AnxB11, Annexin B11 in Drosophila melanogaster

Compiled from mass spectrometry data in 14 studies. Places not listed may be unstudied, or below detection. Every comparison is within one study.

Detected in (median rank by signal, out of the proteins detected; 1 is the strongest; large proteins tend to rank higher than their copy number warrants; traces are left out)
• S2R+ cells | rank 900 of 4200 (1 study)
• prepupa | rank 1200 of 6900 (1 study)
• larva | rank 1100 of 5100 (2 studies, 490 to 1700)
• male accessory gland | rank 630 of 1500 (1 study)
• whole body | rank 1200 of 4900 (2 studies)
• head | rank 1200 of 4600 (4 studies, 540 to 1600)
• flight muscle | rank 1200 of 2200 (1 study)
• testis | rank 1900 of 5700 (1 study)
• midgut | rank 1500 of 2400 (1 study)

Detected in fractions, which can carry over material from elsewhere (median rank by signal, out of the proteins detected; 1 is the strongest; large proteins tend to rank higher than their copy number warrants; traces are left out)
• L2-4 cells, final pellet | rank 760 of 3300 (1 study)
• S2 cells, lipid droplets | rank 1000 of 4100 (1 study)
• L2-4 cells, membranes | rank 1100 of 3900 (1 study)

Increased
• POLγ exonuclease-deficient mtDNA mutator vs tamas wild-type control [whole third instar Drosophila melanogaster larvae]: 1.6x (n=4)

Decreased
• heterozygous atg2 mutation vs mtDNA mutator alone [whole third instar Drosophila melanogaster larvae]: 1.9x (n=4)
• heterozygous dilp1 mutation vs mtDNA mutator alone [whole third instar Drosophila melanogaster larvae]: 1.9x (n=4)
• heterozygous tim14 mutation vs mtDNA mutator alone [whole third instar Drosophila melanogaster larvae]: 1.8x (n=4)